## NADH dehydrogenase [ubiquinone] 1 beta subcomplex subunit 8, mitochondrial (NDUFB8) in Homo sapiens (entries 1 to 234 of 703)

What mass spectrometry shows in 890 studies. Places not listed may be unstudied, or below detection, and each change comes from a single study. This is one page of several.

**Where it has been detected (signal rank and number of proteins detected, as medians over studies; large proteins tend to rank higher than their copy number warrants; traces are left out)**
occipital artery: rank 280 of 4200 (1 study)
temporal artery: rank 280 of 4200 (1 study)
right atrial appendage: rank 290 of 3900 (1 study)
left ventricle myocardium: rank 240 of 2700 (3 studies, 110 to 480)
left ventricle: rank 380 of 5000 (5 studies, 220 to 920)
interventricular septum: rank 410 of 5400 (1 study)
left atrial appendage: rank 300 of 2200 (1 study)
CA1 region of hippocampus: rank 490 of 5300 (1 study)
bile duct: rank 460 of 4600 (1 study)
right ventricle myocardium: rank 360 of 2600 (1 study)
entorhinal cortex: rank 480 of 4800 (1 study)
temporal cortex: rank 490 of 4800 (2 studies, 450 to 530)
heart left ventricle: rank 400 of 3100 (5 studies, 190 to 760)
heart: rank 380 of 2800 (5 studies, 230 to 1100)
skeletal muscle fibers: rank 340 of 2200 (5 studies, 120 to 630)
perirhinal cortex: rank 550 of 4900 (1 study)
type 1 skeletal muscle fibers: rank 350 of 1900 (1 study)
type 2 skeletal muscle fibers: rank 350 of 1900 (1 study)
substantia nigra: rank 620 of 5000 (2 studies, 500 to 730)
myocardium: rank 490 of 2800 (1 study)
lung endothelial cells: rank 950 of 8500 (1 study)
jejunal enterocytes: rank 840 of 6200 (1 study)
iPSC-derived dopaminergic neurons: rank 1000 of 8800 (1 study)
muscle-tendon tissue: rank 590 of 3000 (1 study)
prefrontal cortex: rank 780 of 5000 (2 studies, 460 to 1100)
medulloblastoma tumor: rank 1000 of 8300 (1 study)
kidney endothelial cells: rank 1000 of 8500 (1 study)
colon goblet cells: rank 910 of 6800 (1 study)
aortic endothelial cells: rank 1000 of 8600 (1 study)
skeletal muscle: rank 520 of 2200 (15 studies, middle half 440 to 970)
VL-17A cells: rank 880 of 6100 (1 study)
soleus muscle: rank 790 of 4700 (2 studies, 680 to 900)
colon organoids: rank 1000 of 7500 (1 study)
NCI-H660 cells: rank 1200 of 9500 (1 study)
brain endothelial cells: rank 1100 of 8500 (1 study)
primary hepatocytes: rank 870 of 4900 (3 studies, 860 to 1700)
cardiac microtissue: rank 720 of 3300 (1 study)
liver endothelial cells: rank 1100 of 8400 (1 study)
intestine: rank 630 of 2600 (1 study)
kidney tubules: rank 880 of 5000 (1 study)
aortic smooth muscle cells: rank 930 of 5300 (1 study)
patient-derived tumoroids: rank 1000 of 6600 (1 study)
dentate gyrus: rank 900 of 4900 (1 study)
cardiac organoids: rank 950 of 5200 (2 studies, 540 to 1400)
white matter: rank 790 of 3600 (3 studies, 530 to 1700)
endothelial colony forming cells: rank 1200 of 8300 (1 study)
skin organoid epidermis: rank 1200 of 7100 (1 study)
prostate tumor orthograft (Homo sapiens with Mus musculus): rank 750 of 3000 (1 study)
mobilized peripheral blood CD34+ cells: rank 1300 of 8300 (1 study)
hippocampus: rank 900 of 4100 (4 studies, 490 to 1900)
right atrium: rank 1000 of 5200 (2 studies, 980 to 1000)
cardiac endothelial cells: rank 1300 of 8400 (1 study)
AMO-1 cells: rank 1000 of 5300 (1 study)
parietal cortex: rank 860 of 3700 (1 study)
cerebellum: rank 880 of 3700 (5 studies, 740 to 1200)
jejunal mucosa: rank 1200 of 6400 (1 study)
leukemic stem/progenitor cells: rank 1300 of 7800 (1 study)
left atrium: rank 1100 of 5300 (1 study)
skin tumor: rank 1200 of 6500 (1 study)
frontal cortex: rank 940 of 3900 (4 studies, 730 to 3300)
iPSC-derived cardiomyocytes: rank 1200 of 6100 (6 studies, 180 to 3300)
induced hepatocytes: rank 1200 of 5900 (1 study)
cerebral cortex: rank 1200 of 5500 (5 studies, 910 to 1800)
HCT-15 cells: rank 1200 of 5900 (2 studies, 650 to 1800)
blood outgrowth endothelial cells: rank 1500 of 8300 (1 study)
transplanted colon organoids: rank 1100 of 4700 (1 study)
CD4+ T cells: rank 1400 of 7700 (3 studies, 600 to 1700)
esophagus: rank 1300 of 5800 (3 studies, 780 to 2100)
MFM223 and MDA-MB-231 cells: rank 1400 of 6900 (1 study)
kidney cortex: rank 1100 of 4600 (2 studies, 720 to 1600)
craniopharyngioma: rank 1000 of 3600 (1 study)
premotor cortex: rank 1000 of 3700 (1 study)
occipital cortex: rank 1000 of 3800 (1 study)
jejunal enteroids: rank 1400 of 6700 (1 study)
bone marrow plasma cells: rank 1100 of 3900 (1 study)
kidney tubulointerstitium: rank 1400 of 6800 (1 study)
exocrine pancreas: rank 1300 of 5800 (2 studies, 1200 to 1500)
brainstem: rank 1100 of 4000 (1 study)
Merkel cell carcinoma xenograft tumor (Homo sapiens with Mus musculus): rank 1800 of 11000 (1 study)
medulloblastoma: rank 1600 of 7700 (2 studies, 970 to 2100)
amniotic fluid cells: rank 940 of 2700 (1 study)
H460 cells: rank 1500 of 6500 (1 study)
fibroblasts: rank 1400 of 6000 (4 studies, 1200 to 4600)
CD4+ CAR-T cells: rank 1300 of 5100 (1 study)
hESC-derived organoids: rank 1600 of 7200 (1 study)
temporal lobe: rank 1100 of 3800 (1 study)
SK-N-BE(2)-C cells: rank 1300 of 4700 (1 study)
brain: rank 1300 of 4700 (5 studies, 480 to 3400)
anterior lens capsule: rank 1400 of 5500 (1 study)
peripheral blood AML blasts: rank 1400 of 5500 (1 study)
epidermis: rank 860 of 2100 (2 studies, 610 to 1100)
glioblastoma primary cells: rank 1100 of 3200 (1 study)
kidney: rank 1100 of 3100 (8 studies, middle half 850 to 1200)
intestinal organoid monolayers (Homo sapiens with microbial community): rank 1600 of 6300 (1 study)
breast: rank 1700 of 7300 (1 study)
MEG-01 cells: rank 1700 of 7300 (2 studies, 1600 to 1800)
HepaRG cells: rank 960 of 2200 (2 studies, 800 to 1100)
cholangiocytes: rank 1800 of 7500 (1 study)
adrenal gland: rank 1700 of 6300 (3 studies, 1100 to 4100)
H1299 cells: rank 1800 of 7300 (3 studies, 1700 to 2800)
A2780 cells: rank 1800 of 7300 (3 studies, 1600 to 4700)
chronic lymphocytic leukemia cells: rank 1400 of 4000 (2 studies, 1200 to 1600)
MV4-11 cells: rank 1800 of 6700 (5 studies, 1200 to 3400)
breast tumor: rank 1500 of 4700 (4 studies, 400 to 4200)
placental villi: rank 1200 of 3200 (1 study)
IMR-90 cells: rank 1900 of 7500 (1 study)
MDA-MB-415 cells: rank 1400 of 4000 (1 study)
PeTa cells: rank 1400 of 3700 (1 study)
cultured adipocytes: rank 1700 of 6000 (1 study)
iPSC-derived cardiomyocyte differentiation culture: rank 1500 of 4400 (1 study)
neural stem cells: rank 2100 of 8400 (2 studies, 1800 to 2400)
amygdala: rank 950 of 1700 (1 study)
iPSC-derived astrocytes: rank 1900 of 6900 (2 studies, 1200 to 2600)
liver metastasis: rank 1900 of 7000 (1 study)
high-grade glioma: rank 1600 of 4600 (1 study)
OVSAHO cells: rank 1600 of 5000 (1 study)
platelets: rank 1400 of 3800 (2 studies, 710 to 2100)
CD8+ CAR-T cells: rank 1900 of 6400 (1 study)
memory T cells: rank 1700 of 5500 (1 study)
placental villi (Homo sapiens with Zika virus): rank 1300 of 3200 (1 study)
EA.hy926 cells: rank 2100 of 7900 (2 studies, 1900 to 2200)
peripheral blood leukocytes: rank 1500 of 4100 (1 study)
urothelial tumor cells: rank 1400 of 3700 (1 study)
JHOC-5 cells: rank 2000 of 6900 (2 studies, 1800 to 2100)
Huh7 cells: rank 2000 of 7300 (8 studies, middle half 1600 to 2500)
coronary artery endothelial cells: rank 1600 of 4800 (1 study)
colorectal tumor: rank 1900 of 6100 (3 studies, 1700 to 3600)
EBC-1 cells: rank 1700 of 5000 (2 studies, 1500 to 1900)
hepatocytes: rank 1400 of 3500 (7 studies, 850 to 1800)
colon mucosa: rank 1600 of 4200 (3 studies, 1500 to 2600)
enteroids: rank 1900 of 6300 (1 study)
QBI-293 cells: rank 2000 of 7000 (1 study)
H441 cells: rank 2100 of 7600 (3 studies, 1200 to 3100)
LNCaP cells: rank 2000 of 6300 (5 studies, 970 to 2600)
prostate cancer cells: rank 2300 of 8400 (2 studies, 1700 to 2900)
MCF-7 cells: rank 2000 of 6400 (19 studies, middle half 1400 to 3200)
iPSC-derived midbrain dopaminergic neurons: rank 2000 of 6800 (2 studies, 1200 to 2900)
monocyte-derived macrophages: rank 1800 of 5000 (8 studies, middle half 1500 to 2000)
sperm: rank 1700 of 4500 (6 studies, 960 to 3200)
differentiated neural progenitor cells: rank 1900 of 5900 (1 study)
colorectal adenoma: rank 1800 of 5200 (2 studies, 1500 to 2100)
medulla oblongata: rank 1400 of 2900 (1 study)
adipocytes: rank 1500 of 3700 (2 studies, 990 to 2100)
HK-2 cells: rank 1700 of 4600 (2 studies, 1200 to 2300)
lung adenocarcinoma cells: rank 2100 of 7100 (2 studies, 1500 to 2800)
HepAD38 cells: rank 1700 of 4400 (1 study)
urothelial tumoroids: rank 1600 of 3800 (1 study)
retinal pigment epithelium: rank 2100 of 7100 (1 study)
RPMI-8226 cells: rank 2000 of 6200 (2 studies, 1300 to 2700)
RERF-LC-KJ cells: rank 1500 of 3300 (1 study)
olfactory bulb: rank 1500 of 3300 (1 study)
bone marrow mesenchymal stem cells: rank 1100 of 1700 (1 study)
glioblastoma cells: rank 2200 of 7200 (3 studies, 2000 to 3900)
colon: rank 1700 of 4400 (6 studies, 1600 to 2600)
ileum: rank 1600 of 3500 (1 study)
induced neurons: rank 2200 of 7000 (4 studies, 910 to 3800)
NB1 cells: rank 2400 of 8300 (2 studies)
pancreatic duct-like organoids: rank 1700 of 4200 (1 study)
OVCAR-3 cells: rank 2500 of 8700 (2 studies, 820 to 4200)
umbilical vein endothelial cells: rank 2100 of 5900 (3 studies, 1500 to 4500)
liver: rank 1900 of 4800 (17 studies, middle half 1600 to 2200)
bronchial epithelial cells: rank 1600 of 3700 (1 study)
naive T cells: rank 2000 of 5400 (1 study)
DU145 cells: rank 2100 of 6200 (2 studies, 1300 to 3000)
HEK293 cells: rank 2300 of 6900 (31 studies, middle half 1900 to 2900)
BE(2)-C cells: rank 2000 of 5400 (2 studies, 1900 to 2200)
skin fibroblasts: rank 1900 of 4500 (5 studies, 1200 to 3600)
thyroid gland: rank 1800 of 4100 (2 studies, 1400 to 2200)
pancreatic islets: rank 2100 of 5800 (2 studies, 1300 to 2900)
LUHMES cells: rank 1900 of 4700 (2 studies, 1700 to 2100)
blastocyst: rank 2100 of 5800 (1 study)
pancreatic ductal adenocarcinoma xenograft (Homo sapiens with Mus musculus): rank 1500 of 2800 (1 study)
pancreas: rank 2200 of 6200 (3 studies, 1900 to 3800)
diffuse intrinsic pontine glioma cells: rank 1400 of 2600 (1 study)
KM12 cells: rank 2300 of 6700 (1 study)
SW1463 cells: rank 2600 of 8600 (1 study)
HT-29 cells: rank 2600 of 8300 (4 studies, 1400 to 3400)
KMS-34 cells: rank 1900 of 4700 (1 study)
AML blasts: rank 2200 of 5800 (2 studies, 1800 to 2500)
glioblastoma tumor: rank 1600 of 3100 (1 study)
HMC3 cells: rank 2600 of 8100 (2 studies, 1500 to 3700)
CD34+ bone marrow cells: rank 1800 of 4100 (1 study)
stem cell-derived cardiomyocyte aggregates: rank 1800 of 4000 (1 study)
bone marrow mesenchymal stromal cells: rank 2000 of 4800 (2 studies, 1100 to 2900)
monocytes: rank 1700 of 3400 (2 studies, 1600 to 1700)
RPTEC/TERT1 cells: rank 1800 of 4000 (1 study)
urinary bladder: rank 2000 of 4600 (1 study)
TEX cells: rank 2400 of 6800 (1 study)
cerebral organoids: rank 2400 of 6800 (5 studies, 1300 to 5200)
MCF10A cells: rank 2000 of 4900 (8 studies, middle half 1300 to 2600)
trophoblast stem cells: rank 2100 of 5200 (2 studies, 2000 to 2200)
ES-2 cells: rank 2000 of 4800 (1 study)
HGEK-16 gingival keratinocytes (Homo sapiens with Aggregatibacter actinomycetemcomitans): rank 1700 of 3300 (1 study)
HepG2 cells: rank 2400 of 6400 (18 studies, middle half 1500 to 2700)
brain microvascular endothelial cells: rank 2100 of 5100 (4 studies, 1700 to 2700)
skull: rank 2100 of 5100 (1 study)
gingival fibroblasts (Homo sapiens with Human alphaherpesvirus 1): rank 2100 of 5200 (1 study)
naive pluripotent stem cells: rank 1900 of 4300 (1 study)
ascending colon: rank 1400 of 2300 (1 study)
mature monocyte-derived dendritic cells: rank 1800 of 3800 (1 study)
SK-N-BE(2) cells: rank 2400 of 6600 (2 studies, 1600 to 3300)
PSN1 cells: rank 2800 of 8900 (1 study)
LP-1 cells: rank 2700 of 8100 (1 study)
prostate cancer organoids: rank 2600 of 7100 (1 study)
stratum corneum: rank 1800 of 3500 (1 study)
LM3 cells: rank 2200 of 5300 (1 study)
SK-HEP-1 cells: rank 1800 of 3600 (1 study)
CD8+ T cell clones: rank 1600 of 2800 (1 study)
meibomian gland carcinoma cells: rank 1900 of 3800 (1 study)
HEK293 Flp-In cells: rank 2800 of 8400 (1 study)
blood: rank 1800 of 3400 (1 study)
proximal tubular epithelial cells: rank 2500 of 6400 (1 study)
22Rv1 cells: rank 2200 of 5200 (7 studies, 1300 to 3000)
HEK293T cells: rank 2400 of 6300 (25 studies, middle half 1700 to 3000)
iPSC-derived midbrain progenitor cells: rank 2500 of 6700 (1 study)
CaOV3 cells: rank 2200 of 5000 (1 study)
macrophages: rank 1900 of 3600 (2 studies, 1400 to 2400)
SH-SY5Y cells: rank 2700 of 7500 (11 studies, middle half 2000 to 3700)
hepatocyte spheroids: rank 1800 of 3200 (3 studies, 1300 to 1900)
HGEK-16 gingival keratinocytes (Homo sapiens with Aggregatibacter aphrophilus with Aggregatibacter actinomycetemcomitans): rank 1800 of 3300 (1 study)
CD8+ T cells: rank 1600 of 2800 (2 studies, 1600 to 1700)
mitral valve: rank 1700 of 3000 (1 study)
monocyte-derived mature dendritic cells (Homo sapiens with Human alphaherpesvirus 2): rank 2000 of 3900 (1 study)
T47D cells: rank 1800 of 3300 (4 studies, 1600 to 2100)
blood neutrophils: rank 1800 of 3100 (3 studies, 1400 to 2500)
CuFi-5 cells: rank 1900 of 3700 (1 study)
HUVEC: rank 2900 of 8500 (3 studies, 1400 to 2900)
monocyte-derived mature dendritic cells: rank 2000 of 3900 (1 study)
mature monocyte-derived dendritic cells (Homo sapiens with human herpesvirus 2): rank 2000 of 3800 (1 study)
cardiac fibroblasts: rank 2000 of 3900 (1 study)
SK-MEL-28 cells: rank 2700 of 7000 (2 studies, 2100 to 3200)
THP-1 macrophages: rank 2400 of 5500 (4 studies, 1400 to 2700)
low-density neutrophils: rank 1800 of 3200 (1 study)
germinal vesicle oocytes: rank 2500 of 6000 (1 study)